**GDSL esterase/lipase ESM1 (ESM1), Arabidopsis thaliana [Q9LJG3]**

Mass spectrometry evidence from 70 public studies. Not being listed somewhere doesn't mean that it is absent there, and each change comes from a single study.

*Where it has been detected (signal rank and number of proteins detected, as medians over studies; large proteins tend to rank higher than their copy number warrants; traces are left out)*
* leaf; rank 36 of 2100 (17 studies, middle half 28 to 110)
* whole plant; rank 65 of 4600 (5 studies, 37 to 970)
* leaf epidermis (Arabidopsis thaliana with Fusarium graminearum); rank 59 of 3600 (1 study)
* leaf epidermis; rank 60 of 3700 (1 study)
* shoot; rank 92 of 4100 (6 studies, 4 to 450)
* rosette; rank 78 of 2500 (5 studies, 54 to 230)
* seedling (Arabidopsis thaliana with Actinacidiphila cocklensis); rank 130 of 2400 (1 study)
* seedling (Arabidopsis thaliana with Actinacidiphila bryophytorum); rank 130 of 2400 (1 study)
* seedling; rank 200 of 3800 (19 studies, middle half 88 to 650)
* mature pollen; rank 400 of 3700 (1 study)
* root; rank 840 of 6600 (3 studies, 200 to 4600)
* seed; rank 1800 of 7800 (1 study)

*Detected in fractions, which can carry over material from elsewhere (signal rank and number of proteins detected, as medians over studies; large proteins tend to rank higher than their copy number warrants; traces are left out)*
* leaf, ammonium sulfate fraction; rank 33 of 1300 (1 study)
* leaf, cell wall; rank 53 of 2300 (1 study)
* leaf, soluble fraction; rank 63 of 2000 (2 studies, 23 to 100)
* leaf, apoplastic fluid; rank 53 of 1300 (1 study)
* chloroplasts; rank 110 of 3700 (1 study)
* rosette, apoplast; rank 64 of 820 (1 study)
* leaf, membranes; rank 120 of 2000 (2 studies, 19 to 230)
* inflorescence, nuclei-enriched extract; rank 200 of 3200 (1 study)
* leaf apoplast, apoplastic fluid; rank 180 of 1400 (2 studies, 92 to 270)
* leaf, chloroplasts; rank 220 of 1400 (1 study)
* shoot, thylakoids; rank 390 of 2600 (1 study)
* leaf apoplast, apoplastic fluid (Arabidopsis thaliana with Albugo laibachii); rank 390 of 2000 (1 study)
* leaf, thylakoid membranes; rank 470 of 2000 (1 study)
* leaf apoplast, apoplastic fluid (Arabidopsis thaliana with Albugo candida); rank 600 of 2000 (1 study)

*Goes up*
* YFP-AFP2 overexpression vs dwa1 dwa2 double mutant, both in dwa1 dwa2 background [dry seeds of Arabidopsis thaliana]: 7.2× (n=3)
* 24 h white light vs 0 h (etiolated) [whole seedlings of Arabidopsis thaliana Col-0 grown 3 days in the dark]: 1.6× (n=3)
* 48 h white light vs 0 h (etiolated) [whole seedlings of Arabidopsis thaliana Col-0 grown 3 days in the dark]: 1.8× (n=3)
* 72 h white light vs 0 h (etiolated) [whole seedlings of Arabidopsis thaliana Col-0 grown 3 days in the dark]: 1.9× (n=3)
* 96 h white light vs 0 h (etiolated) [whole seedlings of Arabidopsis thaliana Col-0 grown 3 days in the dark]: 2× (n=3)
* 150 mM NaCl for 2 days vs untreated, in Col-0 [seedlings of Arabidopsis thaliana Col-0]: 1.6× (n=3)
* 150 mM NaCl for 2 days vs untreated, in bes1-D [seedlings of Arabidopsis thaliana bes1-D mutant]: 3.9× (n=3)
* snap33-1 mutant vs wild type [12-day-old Arabidopsis thaliana seedlings]: 2× (n=3)
* var1-1 mutant vs wild type, at 22 °C [whole Arabidopsis thaliana plants]: 3.5× (n=3)
* var1-1 mutant vs wild type, under cold stress at 12 °C [whole Arabidopsis thaliana plants]: 5× (n=3)

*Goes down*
* combined high light and chilling stress (72 h) vs control conditions, in Col-0 [rosette leaves of Arabidopsis thaliana Col-0 plants]: 1.7× (n=3)
* amiNAA10 knockdown vs wild type [leaves of Arabidopsis thaliana]: 1.6× (n=3)
* pNHP1 line vs wild type [leaves of 28-day-old Arabidopsis thaliana plants]: 1.8× (n=3)
* pNHP2 line vs wild type [leaves of 28-day-old Arabidopsis thaliana plants]: 1.7× (n=3)
* deg158 triple mutant vs wild type, normal light [leaves of 5-week-old Arabidopsis thaliana Col-0 plants]: 1.7× (n=4)
* Cvi-0 vs Col-0, freshly harvested seeds, monosomal fraction [seeds of Arabidopsis thaliana accession Cvi-0 vs seeds of Arabidopsis thaliana accession Col-0]: quantified only in Col FH mono (n=3)
* bpg2-2 mutant vs wild type [3-day-old Arabidopsis thaliana seedlings]: 3.1× (n=3)
* bpg2 mutant with heterozygous uS10c deletion vs wild type [3-day-old Arabidopsis thaliana seedlings]: 4.9× (n=3)
* lincomycin vs untreated, in Col-0 [6-day-old Arabidopsis thaliana Col-0 seedlings]: 30× (n=3)
* lincomycin vs untreated, in gun1-102 mutant [6-day-old Arabidopsis thaliana gun1-102 mutant seedlings]: 21× (n=3)
* lon1-1 mutant vs wild type Col-0 [8-day-old dark-grown seedlings of Arabidopsis thaliana]: 1.6× (n=3)
* ctu2 mutant vs wild type [shoots of 15-day-old Arabidopsis thaliana seedlings]: 1.7× (n=6)
* carbon starvation vs control with carbon, in atg5 knockout [Arabidopsis thaliana plants]: 1.6× (n=4)
* carbon starvation vs control with carbon, in atg8 nine-gene mutant [Arabidopsis thaliana plants]: 1.5× (n=4)
* nitrogen starvation vs control with nitrogen, in atg8 nine-gene mutant [Arabidopsis thaliana plants]: 1.6× (n=4)